## SCX, Basic helix-loop-helix transcription factor scleraxis in Homo sapiens

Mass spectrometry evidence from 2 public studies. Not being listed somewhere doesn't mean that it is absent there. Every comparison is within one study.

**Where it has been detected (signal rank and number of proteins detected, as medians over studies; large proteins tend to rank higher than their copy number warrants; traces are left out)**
MAST109 cells | #3800 of 8700 (1 study)
skeletal muscle | #2900 of 5100 (1 study)
Mast97 cells | #4000 of 8700 (1 study)
KCNR cells | #5900 of 8700 (1 study)